LOC_Os11g05260 – Os11g0150100 protein, Oryza sativa

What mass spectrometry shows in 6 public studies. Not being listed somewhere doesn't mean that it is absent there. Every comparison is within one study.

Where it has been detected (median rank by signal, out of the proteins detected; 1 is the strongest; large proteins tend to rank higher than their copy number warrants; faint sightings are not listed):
- leaf (Oryza sativa with Magnaporthe oryzae): no. 380 of 2300 (1 study)
- leaf: no. 1200 of 6800 (4 studies, 530 to 4500)
- seedling: no. 1400 of 4200 (1 study)
- shoot (Oryza sativa with Rhizoctonia solani): no. 2600 of 4300 (1 study)
- shoot: no. 2700 of 4300 (1 study)
- seed: no. 4000 of 6000 (1 study)